Title: Adipic acid

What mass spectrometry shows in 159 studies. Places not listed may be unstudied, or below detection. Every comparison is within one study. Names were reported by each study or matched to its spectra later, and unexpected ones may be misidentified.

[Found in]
- blood plasma (Homo sapiens) — 18 studies
- blood serum (Mus musculus) — 16 studies
- blood serum (Homo sapiens) — 12 studies
- liver (Mus musculus) — 11 studies
- urine (Homo sapiens) — 9 studies
- feces (Homo sapiens) — 8 studies
- blood plasma (Mus musculus) — 7 studies
- feces (Mus musculus) — 5 studies
- cecal contents (Mus musculus) — 5 studies
- feces (microbial community with Homo sapiens) — 4 studies
- urine (Mus musculus) — 3 studies
- heart (Mus musculus) — 3 studies
- blood plasma (Rattus norvegicus) — 3 studies
- leaf (Arabidopsis thaliana) — 2 studies
- whole body (Drosophila melanogaster) — 2 studies
- cultured cells (Escherichia coli) — 2 studies
- prostate cancer cell lines (Homo sapiens) — 2 studies
- stomach cancer cell lines (Homo sapiens) — 2 studies
- thyroid cancer cells (Homo sapiens) — 2 studies
- urinary tract cancer cells (Homo sapiens) — 2 studies
- blood (Homo sapiens) — 2 studies
- bone marrow-derived macrophages (Mus musculus) — 2 studies
- cecal contents (Mus musculus with Clostridium sporogenes) — 2 studies
- feces (Mus musculus with Clostridium sporogenes) — 2 studies
- colon (Mus musculus) — 2 studies
- cultured cells (Acinetobacter johnsonii) — 1 study
- cultured cells (Acinetobacter radioresistens) — 1 study
- eggs (Aedes albopictus) — 1 study
- inflorescence (Arabidopsis thaliana) — 1 study
- root (Arabidopsis thaliana) — 1 study
- blood plasma (Bos taurus) — 1 study
- uterine fluid (Bos taurus) — 1 study
- aortic endothelial cells (Bos taurus) — 1 study
- cultured cells (Breviolum minutum) — 1 study
- duodenum (Canis lupus familiaris) — 1 study
- ileum (Canis lupus familiaris) — 1 study
- colon (Canis lupus familiaris) — 1 study
- rectum (Canis lupus familiaris) — 1 study
- blood plasma (Capra hircus) — 1 study
- larva (Danio rerio) — 1 study
- head (Drosophila melanogaster) — 1 study
- whole body (Drosophila pseudoobscura) — 1 study
- whole body (Drosophila sechellia) — 1 study
- whole body (Drosophila simulans) — 1 study
- feces (Felis catus) — 1 study
- autonomic ganglia cancer cell lines (Homo sapiens) — 1 study
- biliary tract cancer cell lines (Homo sapiens) — 1 study
- bone cancer cell lines (Homo sapiens) — 1 study
- breast cancer cell lines (Homo sapiens) — 1 study
- central nervous system cancer cell lines (Homo sapiens) — 1 study
- endometrium cancer cell lines (Homo sapiens) — 1 study
- haematopoietic and lymphoid cancer cell lines (Homo sapiens) — 1 study
- kidney cancer cell lines (Homo sapiens) — 1 study
- large intestine cancer cell lines (Homo sapiens) — 1 study
- liver cancer cell lines (Homo sapiens) — 1 study
- lung cancer cell lines (Homo sapiens) — 1 study
- esophagus cancer cell lines (Homo sapiens) — 1 study
- ovary cancer cell lines (Homo sapiens) — 1 study
- pancreas cancer cell lines (Homo sapiens) — 1 study
- pleura cancer cell lines (Homo sapiens) — 1 study
- salivary gland cancer cell lines (Homo sapiens) — 1 study
- skin cancer cell lines (Homo sapiens) — 1 study
- soft tissue cancer cell lines (Homo sapiens) — 1 study
- upper aerodigestive tract cancer cell lines (Homo sapiens) — 1 study
- MDA-MB-468 cells (Homo sapiens) — 1 study
- cerebrospinal fluid (Homo sapiens) — 1 study
- pancreatic cyst fluid (Homo sapiens) — 1 study
- BeWo cells (Homo sapiens) — 1 study
- pluripotent stem cells (Homo sapiens) — 1 study
- induced neurons (Homo sapiens) — 1 study
- muscle (Homo sapiens) — 1 study
- neuroblastoma cell lines (Homo sapiens) — 1 study
- osteosarcoma cell lines (Homo sapiens) — 1 study
- ovarian cancer cell lines (Homo sapiens) — 1 study
- pancreatic cancer cell lines (Homo sapiens) — 1 study
- soft tissue sarcoma cells (Homo sapiens) — 1 study
- upper aerodigestive cancer cells (Homo sapiens) — 1 study
- K562 cells (Homo sapiens) — 1 study
- breast milk (Homo sapiens) — 1 study
- liver (Homo sapiens) — 1 study
- fibroblasts (Homo sapiens) — 1 study
- HOG cells (Homo sapiens) — 1 study
- U2OS cells (Homo sapiens) — 1 study
- saliva (Homo sapiens) — 1 study
- intestinal lumen (Homo sapiens) — 1 study
- stool (Homo sapiens) — 1 study
- cerebellum (Homo sapiens) — 1 study
- inferior temporal gyrus (Homo sapiens) — 1 study
- HEK293 cells (Homo sapiens) — 1 study
- vitreous humor (Homo sapiens) — 1 study
- HEK293T cells (Homo sapiens) — 1 study
- liver (Macaca fascicularis) — 1 study
- blood serum (Macaca fascicularis) — 1 study
- hepatic portal vein serum (Macaca fascicularis) — 1 study
- blood plasma (Mirounga angustirostris) — 1 study
- kidney (Mus musculus) — 1 study
- lung (Mus musculus) — 1 study
- feces (Mus musculus with Bacteroides acidifaciens) — 1 study
- feces (Mus musculus with Clostridia) — 1 study
- feces (Mus musculus with Escherichia coli) — 1 study
- placenta (Mus musculus) — 1 study
- kidney cortex (Mus musculus) — 1 study
- cecal contents (Mus musculus with Bacteroides thetaiotaomicron with Clostridium sporogenes with Escherichia coli) — 1 study
- cecal contents (Mus musculus with Bacteroides thetaiotaomicron with Clostridium sporogenes with Escherichia coli with Clostridioides difficile) — 1 study
- blood serum (Mus musculus with Bacteroides thetaiotaomicron with Collinsella aerofaciens with Eubacterium rectale with Parabacteroides distasonis with Edwardsiella tarda) — 1 study
- blood serum (Mus musculus with Bacteroides thetaiotaomicron with Collinsella aerofaciens with Eubacterium rectale with Parabacteroides distasonis with Edwardsiella tarda with Clostridium sporogenes) — 1 study
- blood serum (Mus musculus with Bacteroides thetaiotaomicron) — 1 study
- blood serum (Mus musculus with Clostridium sporogenes) — 1 study
- blood serum (Mus musculus with Anaerostipes sp.) — 1 study
- blood serum (Mus musculus with Citrobacter portucalensis) — 1 study
- urine (Mus musculus with Bacteroides thetaiotaomicron with Collinsella aerofaciens with Eubacterium rectale with Parabacteroides distasonis with Edwardsiella tarda) — 1 study
- urine (Mus musculus with Bacteroides thetaiotaomicron with Collinsella aerofaciens with Eubacterium rectale with Parabacteroides distasonis with Edwardsiella tarda with Clostridium sporogenes) — 1 study
- urine (Mus musculus with Bacteroides thetaiotaomicron) — 1 study
- urine (Mus musculus with Clostridium sporogenes) — 1 study
- urine (Mus musculus with Anaerostipes sp.) — 1 study
- cecal contents (Mus musculus with Bacteroides thetaiotaomicron with Collinsella aerofaciens with Eubacterium rectale with Parabacteroides distasonis with Edwardsiella tarda) — 1 study
- cecal contents (Mus musculus with Bacteroides thetaiotaomicron with Collinsella aerofaciens with Eubacterium rectale with Parabacteroides distasonis with Edwardsiella tarda with Clostridium sporogenes) — 1 study
- cecal contents (Mus musculus with Bacteroides thetaiotaomicron) — 1 study
- cecal contents (Mus musculus with Citrobacter portucalensis) — 1 study
- feces (Mus musculus with Bacteroides thetaiotaomicron with Collinsella aerofaciens with Eubacterium rectale with Parabacteroides distasonis with Edwardsiella tarda) — 1 study
- feces (Mus musculus with Bacteroides thetaiotaomicron with Collinsella aerofaciens with Eubacterium rectale with Parabacteroides distasonis with Edwardsiella tarda with Clostridium sporogenes) — 1 study
- feces (Mus musculus with Bacteroides thetaiotaomicron) — 1 study
- feces (Mus musculus with Anaerostipes sp.) — 1 study
- feces (Mus musculus with Citrobacter portucalensis) — 1 study
- urine (Mus musculus with Citrobacter portucalensis) — 1 study
- blood plasma (Mus musculus with Plasmodium chabaudi) — 1 study
- hippocampus (Mus musculus) — 1 study
- hypothalamus (Mus musculus) — 1 study
- medulla (Mus musculus) — 1 study
- midbrain (Mus musculus) — 1 study
- olfactory bulb (Mus musculus) — 1 study
- pons (Mus musculus) — 1 study
- thalamus (Mus musculus) — 1 study
- basal ganglia (Mus musculus) — 1 study
- cecum (Mus musculus) — 1 study
- cerebrospinal fluid (Mus musculus) — 1 study
- heart ventricle (Mus musculus) — 1 study
- skeletal muscle (Mus musculus) — 1 study
- subcutaneous adipose tissue (Mus musculus) — 1 study
- spleen (Mus musculus) — 1 study
- dorsal root ganglion (Mus musculus) — 1 study
- feces (Mus musculus with Limosilactobacillus reuteri) — 1 study
- 3T3-L1 cells (Mus musculus) — 1 study
- rumen fluid (Ovis aries) — 1 study
- amniotic fluid (Rattus norvegicus) — 1 study
- heart (Rattus norvegicus) — 1 study
- liver (Rattus norvegicus) — 1 study
- blood serum (Rattus norvegicus) — 1 study
- hippocampus (Rattus norvegicus) — 1 study
- esophageal epithelium (Rattus norvegicus) — 1 study
- urine (Rattus norvegicus) — 1 study
- cerebral cortex (Rattus norvegicus) — 1 study
- cultured cells (Saccharomyces cerevisiae) — 1 study
- adult female worms (Schistosoma mansoni) — 1 study
- blood plasma (Sorex araneus) — 1 study
- feces (Sus scrofa) — 1 study
- feces (Sus scrofa with Escherichia coli) — 1 study
- cultured cells (Symbiodinium microadriaticum) — 1 study
- blood plasma (Tamiasciurus hudsonicus) — 1 study

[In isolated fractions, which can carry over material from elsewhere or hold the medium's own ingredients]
- skeletal muscle, mitochondrial matrix (Mus musculus) — 2 studies
- skeletal muscle, extramitochondrial buffer (Mus musculus) — 2 studies
- cultured cells, culture medium (Acinetobacter johnsonii) — 1 study
- cultured cells, culture medium (Acinetobacter radioresistens) — 1 study
- cultured cells, culture medium (Escherichia coli) — 1 study
- BeWo cells, culture medium (Homo sapiens) — 1 study
- culture medium (Homo sapiens) — 1 study
- skeletal muscle, mitochondria (Mus musculus) — 1 study
- reactor water, culture medium (microbial community) — 1 study

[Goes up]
- dimethyl-α-KG vs none, Idh3b siRNA, day 7 of differentiation [mouse 3T3-L1 cells]: 1.6-fold (n=3)
- 24 h fasted vs fed, both saline-treated [serum of adult male mice]: 1.6-fold (n=4)
- simplified microbiota colonization vs germ-free [cecum content of 12-week-old mice]: 2.7-fold (n=8)
- SPF microbiota colonization vs germ-free [cecum content of 12-week-old mice]: 2.9-fold (n=7)
- rapamycin vs DMSO, wild-type [Saccharomyces cerevisiae cells grown in YPAD medium]: 2.8-fold (n=4)
- rapamycin vs DMSO, gem1 knockout [Saccharomyces cerevisiae cells grown in YPAD medium]: 4.7-fold (n=4)
- 24 h fasted vs fed, both saline-treated [liver of adult male C57BL/6J mice]: 3-fold (n=4)
- conventional microbiota vs germ-free [urine of adult male Swiss Webster mice]: 4.1-fold (n=3)
- last week before death vs more than 12 weeks before death [urine of patients with lung cancer]: 2.6-fold (n=25)
- 2 weeks before death vs more than 12 weeks before death [urine of patients with lung cancer]: 1.8-fold (n=18)

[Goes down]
- MDI differentiation day 2 vs undifferentiated [mouse 3T3-L1 cells]: 2.6-fold (n=3)
- MDI differentiation day 4 vs undifferentiated [mouse 3T3-L1 cells]: 3.4-fold (n=3)
- day 7 of differentiation vs day 0, control siRNA [mouse 3T3-L1 cells]: 1.6-fold (n=3)
- ascorbate vs no ascorbate (24 h) [unpaired adult female Schistosoma mansoni worms cultured in vitro]: 2.3-fold (n=5)
- recurrent angina vs angina-free at 9 months after PCI [blood plasma of patients with stable angina after percutaneous coronary intervention]: 1.6-fold (n=210)
- gem1 knockout vs wild-type, both DMSO [Saccharomyces cerevisiae cells grown in YPAD medium]: 1.8-fold (n=4)
- Clostridia consortium colonization vs germ-free [feces of germ-free C57BL/6 mice]: 3-fold (n=4)
- Escherichia coli colonization vs germ-free [feces of germ-free C57BL/6 mice]: 5.1-fold (n=3)
- clindamycin with placebo (days 26-28) vs baseline [feces of healthy adult domestic shorthair cats]: 3-fold (n=8)
- clindamycin with synbiotic (days 26-28) vs baseline [feces of healthy adult domestic shorthair cats]: 2.4-fold (n=8)
- exclusive enteral nutrition diet vs omnivore diet [stool of healthy adult volunteers]: 1.7-fold (n=10)
- conventional microbiota vs germ-free [feces of adult male Swiss Webster mice]: 1.7-fold (n=3)
- colorectal adenoma vs healthy controls [human feces]: 2.6-fold (n=30)